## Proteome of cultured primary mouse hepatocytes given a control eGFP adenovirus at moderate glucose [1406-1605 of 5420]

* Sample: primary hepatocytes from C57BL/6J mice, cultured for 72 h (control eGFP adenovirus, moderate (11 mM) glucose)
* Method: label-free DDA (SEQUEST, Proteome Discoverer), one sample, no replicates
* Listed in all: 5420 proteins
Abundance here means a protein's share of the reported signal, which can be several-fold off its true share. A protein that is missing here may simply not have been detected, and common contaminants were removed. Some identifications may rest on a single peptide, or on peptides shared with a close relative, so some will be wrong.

* GTP-binding protein (Ifi47)  54 ppm
* Methylsterol monooxygenase 1 (Msmo1)  54 ppm
* FAS-associated factor 2 (Faf2)  54 ppm
* Glutaredoxin-1 (Glrx)  54 ppm
* NADH dehydrogenase [ubiquinone] iron-sulfur protein 5 (Ndufs5)  54 ppm
* Macrophage-capping protein (Capg)  54 ppm
* Inositol polyphosphate 1-phosphatase (Inpp1)  54 ppm
* GTP cyclohydrolase 1 (Gch1)  54 ppm
* AP-1 complex subunit beta-1 (Ap1b1)  54 ppm
* SEC24 homolog D, COPII coat complex component (Sec24d)  54 ppm
* Solute carrier family 2, facilitated glucose transporter member 9 (Slc2a9)  54 ppm
* Ribosome maturation protein SBDS (Sbds)  54 ppm
* Large ribosomal subunit protein mL39 (Mrpl39)  54 ppm
* Ras-related protein Rab-10 (Rab10)  53 ppm
* Eukaryotic translation initiation factor 3 subunit J-B (Eif3j2)  53 ppm
* Protein Shroom3 (Shroom3)  53 ppm
* Sodium/potassium-transporting ATPase subunit beta-1 (Atp1b1)  53 ppm
* Cytochrome c oxidase subunit 1 (Mtco1)  53 ppm
* Immunoglobulin kappa constant (Igkc)  53 ppm
* Haloacid dehalogenase-like hydrolase domain-containing 5 (Hdhd5)  53 ppm
* UDP-glucuronosyltransferase (Ugt2b35)  53 ppm
* Guanine nucleotide binding protein (G protein), beta 2 (Gnb2)  53 ppm
* Regulator of microtubule dynamics protein 3 (Rmdn3)  53 ppm
* Adenylosuccinate synthetase isozyme 2 (Adss2)  53 ppm
* Sec1 family domain-containing protein 1 (Scfd1)  53 ppm
* Myc box-dependent-interacting protein 1 (Bin1)  53 ppm
* 26S proteasome non-ATPase regulatory subunit 4 (Psmd4)  53 ppm
* Mitochondrial import inner membrane translocase subunit Tim13 (Timm13)  53 ppm
* Thioredoxin domain-containing protein 12 (Txndc12)  53 ppm
* FGGY carbohydrate kinase domain-containing protein (Fggy)  52 ppm
* Ras-related protein Rab-6A (Rab6a)  52 ppm
* Protein arginine N-methyltransferase 1 (Prmt1)  52 ppm
* UDP-glucuronosyltransferase 3A1 (Ugt3a1)  52 ppm
* Nuclear protein localization protein 4 homolog (Nploc4)  52 ppm
* ATP-binding cassette sub-family F member 1 (Abcf1)  52 ppm
* Neurolysin, mitochondrial (Nln)  52 ppm
* Sphingosine-1-phosphate lyase 1 (Sgpl1)  52 ppm
* Vesicle-fusing ATPase (Nsf)  52 ppm
* Glycine cleavage system H protein, mitochondrial (Gcsh)  52 ppm
* Indoleamine 2,3-dioxygenase 2 (Ido2)  52 ppm
* Gamma-butyrobetaine dioxygenase (Bbox1)  52 ppm
* Small ribosomal subunit protein mS29 (Dap3)  52 ppm
* Disks large homolog 1 (Dlg1)  52 ppm
* H-2 class I histocompatibility antigen, K-B alpha chain (H2-K1)  51 ppm
* Karyopherin subunit alpha 4 (Kpna4)  51 ppm
* Phosphoacetylglucosamine mutase (Pgm3)  51 ppm
* tRNA methyltransferase 10 homolog C (Trmt10c)  51 ppm
* Prostaglandin E synthase 2 (Ptges2)  51 ppm
* UDP-glucose 4-epimerase (Gale)  51 ppm
* Glutathione S-transferase theta-2 (Gstt2)  51 ppm
* Ezrin (Ezr)  51 ppm
* Cytoplasmic FMR1-interacting protein 1 (Cyfip1)  51 ppm
* Sorcin (Sri)  51 ppm
* Echinoderm microtubule-associated protein-like 4 (Eml4)  51 ppm
* Guanine nucleotide-binding protein G(s) subunit alpha isoforms XLas (Gnas)  50 ppm
* ADP-ribosylation factor-like protein 1 (Arl1)  50 ppm
* Eukaryotic translation initiation factor 1 (Eif1)  50 ppm
* Proteasome subunit beta type-7 (Psmb7)  50 ppm
* 2-oxoadipate dehydrogenase complex component E1 (Dhtkd1)  50 ppm
* Eukaryotic translation initiation factor 4B (Eif4b)  50 ppm
* AP-3 complex subunit beta-1 (Ap3b1)  50 ppm
* Selenocysteine-specific elongation factor (Eefsec)  50 ppm
* Twinfilin-1 (Twf1)  50 ppm
* Chromodomain-helicase-DNA-binding protein 4 (Chd4)  50 ppm
* Methionine aminopeptidase 1 (Metap1)  50 ppm
* Golgi apparatus protein 1 (Glg1)  50 ppm
* Protein MON2 homolog (Mon2)  50 ppm
* All-trans-retinol 13,14-reductase (Retsat)  50 ppm
* Ubiquitin-fold modifier-conjugating enzyme 1 (Ufc1)  50 ppm
* NADH dehydrogenase [ubiquinone] 1 alpha subcomplex subunit 7 (Ndufa7)  50 ppm
* ADP-ribosylation factor-like protein 8A (Arl8a)  50 ppm
* Selenide, water dikinase 1 (Sephs1)  49 ppm
* Procollagen galactosyltransferase 1 (Colgalt1)  49 ppm
* Platelet-activating factor acetylhydrolase (Pafah2)  49 ppm
* Thyroid hormone-inducible hepatic protein (Thrsp)  49 ppm
* COP9 signalosome complex subunit 2 (Cops2)  49 ppm
* Protein phosphatase 6, regulatory subunit 3 (Ppp6r3)  49 ppm
* Adenylosuccinate synthetase isozyme 1 (Adss1)  49 ppm
* ER membrane protein complex subunit 1 (Emc1)  49 ppm
* Signal peptidase complex subunit 1 (Spcs1)  49 ppm
* Ubiquitin-conjugating enzyme E2 L3 (Ube2l3)  49 ppm
* Endoplasmic reticulum membrane protein complex subunit 7 (Emc7)  49 ppm
* Eukaryotic translation initiation factor 4H (Eif4h)  49 ppm
* Bleomycin hydrolase (Blmh)  49 ppm
* Mitochondrial inner membrane protein OXA1L (Oxa1l)  49 ppm
* Heterogeneous nuclear ribonucleoprotein U-like protein 2 (Hnrnpul2)  49 ppm
* Transmembrane protein 33 (Tmem33)  49 ppm
* Small ribosomal subunit protein mS39 (Ptcd3)  49 ppm
* F-box only protein 6 (Fbxo6)  49 ppm
* Pleckstrin homology-like domain family B member 2 (Phldb2)  49 ppm
* Phospholipid scramblase 1 (Plscr1)  49 ppm
* Translational activator of cytochrome c oxidase 1 (Taco1)  48 ppm
* ATP-binding cassette sub-family C member 3 (Abcc3)  48 ppm
* Actin-related protein 2/3 complex subunit 4 (Arpc4)  48 ppm
* Zyxin (Zyx)  48 ppm
* Mitochondrial inner membrane m-AAA protease component AFG3L2 (Afg3l2)  48 ppm
* Calcium load-activated calcium channel (Tmco1)  48 ppm
* Cullin-2 (Cul2)  48 ppm
* High mobility group protein HMG-I/HMG-Y (Hmga1)  48 ppm
* Endoplasmic reticulum resident protein 29 (Erp29)  48 ppm
* Transducin beta-like protein 2 (Tbl2)  48 ppm
* CTP synthase 1 (Ctps1)  48 ppm
* Protein transport protein Sec23B (Sec23b)  47 ppm
* Amidophosphoribosyltransferase (Ppat)  47 ppm
* Major urinary protein 25 (Mup3)  47 ppm
* Supervillin (Svil)  47 ppm
* Cell cycle control protein 50A (Tmem30a)  47 ppm
* Hexokinase-4 (Gck)  47 ppm
* Acidic leucine-rich nuclear phosphoprotein 32 family member B (Anp32b)  47 ppm
* Sigma non-opioid intracellular receptor 1 (Sigmar1)  47 ppm
* SRA stem-loop-interacting RNA-binding protein, mitochondrial (Slirp)  47 ppm
* 28 kDa heat- and acid-stable phosphoprotein (Pdap1)  47 ppm
* Vacuolar fusion protein CCZ1 homolog (Ccz1)  47 ppm
* Protein transport protein Sec61 subunit beta (Sec61b)  47 ppm
* AP-1 complex subunit gamma-1 (Ap1g1)  47 ppm
* Vomeronasal 2, receptor 1 (Vmn2r1)  46 ppm
* 5'(3')-deoxyribonucleotidase, cytosolic type (Nt5c)  46 ppm
* Serine/threonine-protein kinase OSR1 (Oxsr1)  46 ppm
* U5 small nuclear ribonucleoprotein 200 kDa helicase (Snrnp200)  46 ppm
* Acyl-CoA (8-3)-desaturase (Fads1)  46 ppm
* Squalene synthase (Fdft1)  46 ppm
* Small ribosomal subunit protein mS22 (Mrps22)  46 ppm
* Receptor-type tyrosine-protein phosphatase kappa (Ptprk)  46 ppm
* ADP-ribose glycohydrolase MACROD1 (Macrod1)  46 ppm
* V-type proton ATPase subunit d 1 (Atp6v0d1)  46 ppm
* Mitochondrial import receptor subunit TOM40 homolog (Tomm40)  46 ppm
* Probable ATP-dependent RNA helicase DDX46 (Ddx46)  46 ppm
* Uroporphyrinogen decarboxylase (Urod)  46 ppm
* Serine/threonine-protein phosphatase 2A 56 kDa regulatory subunit (Ppp2r5d)  46 ppm
* Translation initiation factor eIF2B subunit beta (Eif2b2)  45 ppm
* UDP-glucuronosyltransferase (Ugt1a5)  45 ppm
* Calcyclin-binding protein (Cacybp)  45 ppm
* Sperm-tail PG-rich repeat-containing protein 2 (Stpg2)  45 ppm
* Carboxylesterase 1E (Ces1e)  45 ppm
* S-methyl-5'-thioadenosine phosphorylase (Mtap)  45 ppm
* Kinesin family member 13B (Kif13b)  45 ppm
* Phosphoenolpyruvate carboxykinase (Pck2)  45 ppm
* Lipoma-preferred partner homolog (Lpp)  45 ppm
* Protein SGT1 homolog (Sugt1)  45 ppm
* CCN family member 2 (Ccn2)  45 ppm
* Oxysterol-binding protein 1 (Osbp)  45 ppm
* Ras-related GTP-binding protein A (Rraga)  44 ppm
* Transmembrane emp24 domain-containing protein 2 (Tmed2)  44 ppm
* Single-stranded DNA-binding protein (Ssbp1)  44 ppm
* Peroxisomal membrane protein 2 (Pxmp2)  44 ppm
* Guanine nucleotide-binding protein G(i) subunit alpha-2 (Gnai2)  44 ppm
* Acetyl-CoA carboxylase 2 (Acacb)  44 ppm
* Cytochrome b-c1 complex subunit 6, mitochondrial (Uqcrh)  44 ppm
* High mobility group protein B2 (Hmgb2)  44 ppm
* Ras suppressor protein 1 (Rsu1)  44 ppm
* Small ribosomal subunit protein mS27 (Mrps27)  44 ppm
* Endonuclease G, mitochondrial (Endog)  44 ppm
* RNA-binding protein 14 (Rbm14)  44 ppm
* H/ACA ribonucleoprotein complex subunit 1 (Gar1)  44 ppm
* Phosphopantothenate--cysteine ligase (Ppcs)  44 ppm
* ATP-dependent (S)-NAD(P)H-hydrate dehydratase (Naxd)  43 ppm
* Small ribosomal subunit protein uS14 (Rps29)  43 ppm
* Complement C4-B (C4b)  43 ppm
* Mitochondrial coenzyme A transporter SLC25A42 (Slc25a42)  43 ppm
* Vacuolar protein sorting-associated protein 26A (Vps26a)  43 ppm
* H/ACA ribonucleoprotein complex subunit DKC1 (Dkc1)  43 ppm
* Serine/arginine-rich splicing factor 2 (Srsf2)  43 ppm
* Antithrombin-III (Serpinc1)  43 ppm
* Endoplasmic reticulum transmembrane helix translocase (Atp13a1)  43 ppm
* Methylmalonic aciduria type A homolog, mitochondrial (Mmaa)  43 ppm
* Molybdenum cofactor biosynthesis protein 1 (Mocs1)  43 ppm
* Phytanoyl-CoA dioxygenase domain-containing protein 1 (Phyhd1)  42 ppm
* UBX domain-containing protein 1 (Ubxn1)  42 ppm
* Serrate RNA effector molecule homolog (Srrt)  42 ppm
* Rhotekin (Rtkn)  42 ppm
* Small ribosomal subunit protein uS7m (Mrps7)  42 ppm
* RNA-binding protein with multiple splicing (Rbpms)  42 ppm
* Costars family protein ABRACL (Abracl)  42 ppm
* Annexin A11 (Anxa11)  42 ppm
* Hexokinase-2 (Hk2)  42 ppm
* L-2-hydroxyglutarate dehydrogenase, mitochondrial (L2hgdh)  41 ppm
* Clathrin light chain (Clta)  41 ppm
* Oxidoreductase HTATIP2 (Htatip2)  41 ppm
* Translation initiation factor eIF2B subunit epsilon (Eif2b5)  41 ppm
* Rabankyrin-5 (Ankfy1)  41 ppm
* DnaJ homolog subfamily C member 11 (Dnajc11)  41 ppm
* Growth factor receptor-bound protein 2 (Grb2)  41 ppm
* Eukaryotic initiation factor 4A-III (Eif4a3)  41 ppm
* Aldo-keto reductase family 1 member B1 (Akr1b1)  41 ppm
* Acyl-protein thioesterase 2 (Lypla2)  41 ppm
* Unconventional myosin-Ie (Myo1e)  41 ppm
* PDZ and LIM domain protein 7 (Pdlim7)  41 ppm
* Phosphatidylinositol transfer protein beta isoform (Pitpnb)  41 ppm
* 1,5-anhydro-D-fructose reductase (Akr1e2)  41 ppm
* Carboxypeptidase (Ctsa)  41 ppm
* Long-chain fatty acid transport protein 4 (Slc27a4)  41 ppm
* U4/U6 small nuclear ribonucleoprotein Prp31 (Prpf31)  40 ppm
* Ras-related protein Rab-18 (Rab18)  40 ppm
* Tyrosine-protein phosphatase non-receptor type 11 (Ptpn11)  40 ppm
* Vacuolar protein-sorting-associated protein 36 (Vps36)  40 ppm
* RNA-binding protein Raly (Raly)  40 ppm
* BAR/IMD domain-containing adapter protein 2 (Baiap2)  40 ppm
* Lamina-associated polypeptide 2, isoforms alpha/zeta (Tmpo)  40 ppm
* Erlin-2 (Erlin2)  40 ppm
* RuvB-like 1 (Ruvbl1)  40 ppm